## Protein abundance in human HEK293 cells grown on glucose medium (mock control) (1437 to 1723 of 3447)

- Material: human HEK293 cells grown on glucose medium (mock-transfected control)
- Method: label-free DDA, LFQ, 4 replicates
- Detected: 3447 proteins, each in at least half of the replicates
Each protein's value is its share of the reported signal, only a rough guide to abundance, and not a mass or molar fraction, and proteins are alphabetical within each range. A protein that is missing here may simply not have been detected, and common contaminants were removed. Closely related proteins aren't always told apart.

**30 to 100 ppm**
Palmitoyl-protein thioesterase ABHD10, mitochondrial (ABHD10); Costars family protein ABRACL (ABRACL); Acireductone dioxygenase (ADI1); Adipose-secreted signaling protein (ADISSP); Activity-dependent neuroprotector homeobox protein (ADNP); Afadin (AFDN); Alkyldihydroxyacetonephosphate synthase, peroxisomal (AGPS); Aldehyde dehydrogenase family 16 member A1 (ALDH16A1); Delta-1-pyrroline-5-carboxylate dehydrogenase, mitochondrial (ALDH4A1); Succinate-semialdehyde dehydrogenase, mitochondrial (ALDH5A1); Anaphase-promoting complex subunit 7 (ANAPC7); AP-3 complex subunit mu-1 (AP3M1); ADP-ribosylation factor 4 (ARF4); Arginine and glutamate-rich protein 1 (ARGLU1); Rho guanine nucleotide exchange factor 2 (ARHGEF2); ADP-ribosylation factor-like protein 3 (ARL3); Activating signal cointegrator 1 complex subunit 3 (ASCC3); Argininosuccinate synthase (ASS1); Endoplasmic reticulum transmembrane helix translocase (ATP13A1); Plasma membrane calcium-transporting ATPase 1 (ATP2B1); ATP synthase F(0) complex subunit k, mitochondrial (ATP5MK); Ataxin-2 (ATXN2); Beta-2-microglobulin (B2M); Bromodomain-containing protein 4 (BRD4); Protein BUD31 homolog (BUD31); eIF5-mimic protein 1 (BZW2); Calcium/calmodulin-dependent protein kinase type II subunit delta (CAMK2D); Peripheral plasma membrane protein CASK (CASK); Catalase (CAT); Translation initiation factor eIF2 assembly protein (CDC123).
Parafibromin (CDC73); Cyclin-dependent kinase 11B (CDK11B); Centrosomal protein of 170 kDa (CEP170); Coiled-coil-helix-coiled-coil-helix domain-containing protein 2 (CHCHD2/CHCHD2P9); Mitochondrial intermembrane space import and assembly protein 40 (CHCHD4); Cold-inducible RNA-binding protein (CIRBP); CDGSH iron-sulfur domain-containing protein 1 (CISD1); Mitochondrial disaggregase (CLPB); Cytochrome c oxidase assembly factor 3 homolog, mitochondrial (COA3); Cytochrome c oxidase assembly factor 6 homolog (COA6); COP9 signalosome complex subunit 7a (COPS7A); Coactosin-like protein (COTL1); Carboxypeptidase D (CPD); Probable serine carboxypeptidase CPVL (CPVL); Beta-catenin-like protein 1 (CTNNBL1); Cathepsin B (CTSB); Cullin-4A (CUL4A); Cytochrome c1, heme protein, mitochondrial (CYC1); Cytochrome c (CYCS); Small ribosomal subunit protein mS29 (DAP3); DDB1- and CUL4-associated factor 13 (DCAF13); DDB1- and CUL4-associated factor 7 (DCAF7); Protein DDI1 homolog 2 (DDI2); Pre-mRNA-splicing factor ATP-dependent RNA helicase DHX16 (DHX16); DnaJ homolog subfamily A member 3, mitochondrial (DNAJA3); Deoxynucleotidyltransferase terminal-interacting protein 2 (DNTTIP2); Interferon-induced, double-stranded RNA-activated protein kinase (EIF2AK2); Translation initiation factor eIF2B subunit beta (EIF2B2); Gamma-enolase (ENO2); Exosome complex component MTR3 (EXOSC6).
FAS-associated factor 2 (FAF2); Protein FAM136A (FAM136A); Protein FAM162A (FAM162A); Protein FAM98A (FAM98A); Protein FAM98B (FAM98B); Squalene synthase (FDFT1); NADPH:adrenodoxin oxidoreductase, mitochondrial (FDXR); Fragile X messenger ribonucleoprotein 1 (FMR1); RNA-binding protein FXR1 (FXR1); Gamma-aminobutyric acid receptor-associated protein-like 2 (GABARAPL2); Galactokinase (GALK1); Polypeptide N-acetylgalactosaminyltransferase 2 (GALNT2); GTPase-activating protein and VPS9 domain-containing protein 1 (GAPVD1); Growth hormone-inducible transmembrane protein (GHITM); GRB10-interacting GYF protein 2 (GIGYF2); Golgi apparatus protein 1 (GLG1); Glutaminase kidney isoform, mitochondrial (GLS); Cytokine-like nuclear factor N-PAC (GLYR1); Guanine nucleotide-binding protein G(I)/G(S)/G(O) subunit gamma-12 (GNG12); Guanine nucleotide-binding protein-like 3-like protein (GNL3L); Glucosamine-6-phosphate deaminase 1 (GNPDA1); Golgi reassembly-stacking protein 2 (GORASP2); G patch domain-containing protein 4 (GPATCH4); G-patch domain and KOW motifs-containing protein (GPKOW); Glyoxylate reductase/hydroxypyruvate reductase (GRHPR); Glutathione S-transferase P (GSTP1); General transcription factor 3C polypeptide 1 (GTF3C1); GTP-binding protein 1 (GTPBP1); Glycogen [starch] synthase, muscle (GYS1); HBS1-like protein (HBS1L).
E3 ubiquitin-protein ligase HECTD1 (HECTD1); Hepatocyte growth factor-regulated tyrosine kinase substrate (HGS); 3-hydroxyisobutyryl-CoA hydrolase, mitochondrial (HIBCH); Hexokinase-2 (HK2); Heme oxygenase 2 (HMOX2); Heat shock 70 kDa protein 14 (HSPA14); Huntingtin-interacting protein K (HYPK); Isopentenyl-diphosphate Delta-isomerase 1 (IDI1); Insulin-like growth factor 2 mRNA-binding protein 2 (IGF2BP2); Integrin-linked kinase-associated serine/threonine phosphatase 2C (ILKAP); Importin-11 (IPO11); Ras GTPase-activating-like protein IQGAP2 (IQGAP2); Immunity-related GTPase family Q protein (IRGQ); Junction plakoglobin (JUP); Lysine-specific histone demethylase 1A (KDM1A); Kinesin-like protein KIF2A (KIF2A); Kinesin light chain 2 (KLC2); Protein KRI1 homolog (KRI1); Laminin subunit beta-1 (LAMB1); Laminin subunit gamma-1 (LAMC1); Lysosome-associated membrane glycoprotein 1 (LAMP1); La-related protein 7 (LARP7); Ribosomal biogenesis protein LAS1L (LAS1L); LIM and SH3 domain protein 1 (LASP1); U6 snRNA-associated Sm-like protein LSm2 (LSM2); Putative RNA-binding protein Luc7-like 1 (LUC7L); Cation-dependent mannose-6-phosphate receptor (M6PR); Microtubule-associated protein RP/EB family member 2 (MAPRE2); MARCKS-related protein (MARCKSL1); NADP-dependent malic enzyme (ME1).
Microfibrillar-associated protein 1 (MFAP1); Transport and Golgi organization protein 1 homolog (MIA3); Protein MIX23 (MIX23); Malectin (MLEC); MMS19 nucleotide excision repair protein homolog (MMS19); Multiple myeloma tumor-associated protein 2 (MMTAG2); Helicase MOV-10 (MOV10); 3-mercaptopyruvate sulfurtransferase (MPST); Large ribosomal subunit protein bL19m (MRPL19); Large ribosomal subunit protein mL37 (MRPL37); Large ribosomal subunit protein uL4m (MRPL4); Small ribosomal subunit protein uS2m (MRPS2); Small ribosomal subunit protein mS22 (MRPS22); Small ribosomal subunit protein mS23 (MRPS23); Unconventional myosin-Va (MYO5A); Condensin complex subunit 3 (NCAPG); Nck-associated protein 1 (NCKAP1); BOS complex subunit NCLN (NCLN); NADH dehydrogenase [ubiquinone] 1 alpha subcomplex subunit 9, mitochondrial (NDUFA9); Ubiquitin-like protein NEDD8 (NEDD8); Notchless protein homolog 1 (NLE1); Nucleoside diphosphate kinase, mitochondrial (NME4); Nucleolar complex protein 4 homolog (NOC4L); Nucleolar protein 11 (NOL11); Nucleolar protein 16 (NOP16); Ribosome biogenesis protein NOP53 (NOP53); Nitric oxide synthase-interacting protein (NOSIP); Sterol-4-alpha-carboxylate 3-dehydrogenase, decarboxylating (NSDHL); 5'-nucleotidase domain-containing protein 1 (NT5DC1); Cancer-related nucleoside-triphosphatase (NTPCR).
FMR1-interacting protein NUFIP2 (NUFIP2); Nucleoporin NUP188 (NUP188); Nucleoporin Nup43 (NUP43); Nucleoporin p54 (NUP54); Nuclear pore complex protein Nup88 (NUP88); Nuclear valosin-containing protein-like (NVL); Nuclear RNA export factor 1 (NXF1); 2-oxoglutarate dehydrogenase complex component E1 (OGDH); Dynamin-like GTPase OPA1, mitochondrial (OPA1); Prolyl 4-hydroxylase subunit alpha-1 (P4HA1); RNA polymerase II-associated factor 1 homolog (PAF1); Polyadenylate-binding protein-interacting protein 1 (PAIP1); Bifunctional 3'-phosphoadenosine 5'-phosphosulfate synthase 1 (PAPSS1); Programmed cell death protein 6 (PDCD6); PITH domain-containing protein 1 (PITHD1); Phosphatidylinositol transfer protein alpha isoform (PITPNA); Serine/threonine-protein kinase N2 (PKN2); 1-phosphatidylinositol 4,5-bisphosphate phosphodiesterase gamma-1 (PLCG1); Procollagen-lysine,2-oxoglutarate 5-dioxygenase 1 (PLOD1); RNA-binding protein PNO1 (PNO1); Pyridoxine-5'-phosphate oxidase (PNPO); GDP-fucose protein O-fucosyltransferase 1 (POFUT1); DNA polymerase alpha catalytic subunit (POLA1); DNA polymerase delta catalytic subunit (POLD1); DNA-directed RNA polymerases I, II, and III subunit RPABC1 (POLR2E); DNA-directed RNA polymerase III subunit RPC1 (POLR3A); Peptidyl-prolyl cis-trans isomerase D (PPID); Peptidyl-prolyl cis-trans isomerase-like 4 (PPIL4); Protein phosphatase methylesterase 1 (PPME1); Serine/threonine-protein phosphatase PP1-beta catalytic subunit (PPP1CB).
Protein phosphatase 1 regulatory subunit 12A (PPP1R12A); Protein phosphatase 1 regulatory subunit 7 (PPP1R7); Nuclear inhibitor of protein phosphatase 1 (PPP1R8); Serine/threonine-protein phosphatase 6 catalytic subunit (PPP6C); Serine/threonine-protein phosphatase 6 regulatory subunit 3 (PPP6R3); Palmitoyl-protein thioesterase 1 (PPT1); Peroxiredoxin-5, mitochondrial (PRDX5); Serine/threonine-protein kinase PRP4 homolog (PRP4K); U4/U6 small nuclear ribonucleoprotein Prp31 (PRPF31); Ribose-phosphate pyrophosphokinase 2 (PRPS2); 26S proteasome non-ATPase regulatory subunit 9 (PSMD9); Small ribosomal subunit protein mS39 (PTCD3); Pumilio homolog 1 (PUM1); Pseudouridylate synthase 1 homolog (PUS1); KH domain-containing RNA-binding protein QKI (QKI); Ras-related protein Rab-18 (RAB18); Ras-related protein Rab-21 (RAB21); Rab3 GTPase-activating protein non-catalytic subunit (RAB3GAP2); Ribonucleoprotein PTB-binding 1 (RAVER1); RNA-binding protein 15 (RBM15); Pre-mRNA-splicing factor RBM22 (RBM22); RNA-binding protein 27 (RBM27); RNA-binding protein 34 (RBM34); RNA exonuclease 4 (REXO4); Replication factor C subunit 3 (RFC3); Replication factor C subunit 4 (RFC4); RNA polymerase II-associated protein 3 (RPAP3); Regulation of nuclear pre-mRNA domain-containing protein 1B (RPRD1B); RRP15-like protein (RRP15); U3 small nucleolar RNA-interacting protein 2 (RRP9).
Reticulon-4 (RTN4); Scaffold attachment factor B2 (SAFB2); U4/U6.U5 tri-snRNP-associated protein 1 (SART1); Spliceosome associated factor 3, U4/U6 recycling protein (SART3); SR-related and CTD-associated factor 4 (SCAF4); Secretory carrier-associated membrane protein 1 (SCAMP1); Protein SCO2 homolog, mitochondrial (SCO2); 45 kDa calcium-binding protein (SDF4); Protein transport protein Sec16A (SEC16A); Protein transport protein Sec61 subunit alpha isoform 1 (SEC61A1); Nucleoporin SEH1 (SEH1L); Serpin B6 (SERPINB6); Splicing factor 3B subunit 6 (SF3B6); Endophilin-B1 (SH3GLB1); Superkiller complex protein 3 (SKIC3); Solute carrier family 12 member 2 (SLC12A2); Schlafen family member 11 (SLFN11); Small acidic protein (SMAP); SWI/SNF-related matrix-associated actin-dependent regulator of chromatin subfamily E member 1 (SMARCE1); Survival of motor neuron-related-splicing factor 30 (SMNDC1); Sorting nexin-1 (SNX1); Sorting nexin-5 (SNX5); Sorting nexin-6 (SNX6); Spartin (SPART); Msx2-interacting protein (SPEN); Sorcin (SRI); TBC1 domain family member 15 (TBC1D15); Tubulin-specific chaperone D (TBCD); F-box-like/WD repeat-containing protein TBL1XR1 (TBL1XR1); FAST kinase domain-containing protein 4 (TBRG4).
Transcription elongation factor A protein 1 (TCEA1); Testis-expressed protein 10 (TEX10); THO complex subunit 3 (THOC3); Mitochondrial import inner membrane translocase subunit Tim8 B (TIMM8B); TIP41-like protein (TIPRL); Transmembrane 9 superfamily member 2 (TM9SF2); Transmembrane emp24 domain-containing protein 7 (TMED7); Transmembrane emp24 domain-containing protein 9 (TMED9); Tropomodulin-3 (TMOD3); Thyroid receptor-interacting protein 6 (TRIP6); tRNA (guanine(27)-N(2))-dimethyltransferase (TRMT1L); Thiosulfate sulfurtransferase (TST); Twinfilin-2 (TWF2); Thioredoxin reductase 2, mitochondrial (TXNRD2); NEDD8-activating enzyme E1 catalytic subunit (UBA3); Ubiquitin-like modifier-activating enzyme 6 (UBA6); Ubiquitin-conjugating enzyme E2 E1 (UBE2E1); Ubiquitin-conjugating enzyme E2 T (UBE2T); Ubiquitin-conjugating enzyme E2 variant 2 (UBE2V2); Ubiquilin-4 (UBQLN4); Ubiquitin carboxyl-terminal hydrolase isozyme L5 (UCHL5); Uridine-cytidine kinase 2 (UCK2); Ubiquitin-fold modifier-conjugating enzyme 1 (UFC1); Ubiquitin recognition factor in ER-associated degradation protein 1 (UFD1); UDP-glucose 6-dehydrogenase (UGDH); UDP-glucose:glycoprotein glucosyltransferase 1 (UGGT1); Protein unc-45 homolog A (UNC45A); Cytochrome b-c1 complex subunit 7 (UQCRB); Cytochrome b-c1 complex subunit 8 (UQCRQ); Uroporphyrinogen decarboxylase (UROD).
U3 small nucleolar RNA-associated protein 4 homolog (UTP4); U3 small nucleolar RNA-associated protein 6 homolog (UTP6); Vesicle-associated membrane protein 3 (VAMP3); Synaptic vesicle membrane protein VAT-1 homolog (VAT1); WW domain-binding protein 11 (WBP11); WD repeat-containing protein 44 (WDR44); WD repeat-containing protein 75 (WDR75); Xaa-Pro aminopeptidase 1 (XPNPEP1); Tyrosine--tRNA ligase, mitochondrial (YARS2); Synaptobrevin homolog YKT6 (YKT6); YLP motif-containing protein 1 (YLPM1); ATP-dependent zinc metalloprotease YME1L1 (YME1L1); YTH domain-containing protein 1 (YTHDC1); Zinc finger CCCH domain-containing protein 15 (ZC3H15); E3 ubiquitin-protein ligase ZNF598 (ZNF598); Zinc finger protein 638 (ZNF638); Zyxin (ZYX).